== Enterococcus faecalis Glucose-6-phosphate isomerase (pgi) [Q835G1] ==

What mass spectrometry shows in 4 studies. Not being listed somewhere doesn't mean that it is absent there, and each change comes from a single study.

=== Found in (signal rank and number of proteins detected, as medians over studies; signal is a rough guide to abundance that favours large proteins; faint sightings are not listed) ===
biofilm (Proteus mirabilis with Enterococcus faecalis)	rank 83 of 5000 (1 study)
cultured cells	rank 200 of 1700 (2 studies, 34 to 360)

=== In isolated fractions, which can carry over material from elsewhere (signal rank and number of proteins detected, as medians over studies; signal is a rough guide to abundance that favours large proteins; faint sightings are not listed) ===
cultured cells, soluble fraction	rank 70 of 1500 (1 study)